SH3PXD2B (SH3 and PX domains 2B) in Sus scrofa

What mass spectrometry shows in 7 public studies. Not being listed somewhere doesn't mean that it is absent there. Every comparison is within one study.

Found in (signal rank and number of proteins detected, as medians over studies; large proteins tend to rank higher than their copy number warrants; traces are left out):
* granulosa cells; #1300 of 4300 (1 study)
* pancreatic ductal organoids; #3400 of 8300 (1 study)
* left atrium; #2700 of 5200 (1 study)
* endometrium; #2700 of 5100 (1 study)
* right atrium; #2800 of 5200 (1 study)
* left ventricle; #2800 of 5000 (1 study)
* right ventricle; #2800 of 5000 (1 study)
* anterior pituitary cells; #3500 of 6400 (1 study)
* lung; #3500 of 6100 (1 study)
* liver; #3800 of 5600 (1 study)